# LSAMP, Limbic system associated membrane protein in Macaca mulatta

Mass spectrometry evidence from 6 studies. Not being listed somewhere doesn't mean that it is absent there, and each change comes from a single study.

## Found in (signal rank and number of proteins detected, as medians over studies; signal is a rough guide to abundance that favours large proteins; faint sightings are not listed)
- hypothalamus	#200 of 6100 (1 study)
- supramarginal gyrus	#230 of 6200 (1 study)
- frontal pole	#240 of 6000 (1 study)
- superior temporal gyrus	#240 of 6000 (1 study)
- cerebrospinal fluid	#110 of 750 (1 study)
- dorsolateral prefrontal cortex	#330 of 1100 (1 study)
- primary visual cortex	#380 of 1200 (1 study)
- entorhinal cortex	#500 of 1300 (1 study)
- duodenum	#1300 of 5900 (1 study)
- pituitary gland	#3800 of 7200 (1 study)

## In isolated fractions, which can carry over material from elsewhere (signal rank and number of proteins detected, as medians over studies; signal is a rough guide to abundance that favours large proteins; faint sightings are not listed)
- lens nucleus, water-insoluble fraction	#44 of 270 (1 study)
- prefrontal cortex, heat-stable fraction	#230 of 1200 (1 study)

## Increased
- lens nucleus of female rhesus macaques | water-insoluble vs water-soluble fraction, young | quantified only in young insoluble (n=4)
- lens nucleus of female rhesus macaques | water-insoluble vs water-soluble fraction, old | quantified only in old insoluble (n=4)

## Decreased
- albumin-depleted amniotic fluid from pregnant rhesus macaques | gestation day 110 vs day 85 | 1.4x (n=7)
- albumin-depleted amniotic fluid from pregnant rhesus macaques | gestation day 135 vs day 85 | 1.6x (n=7)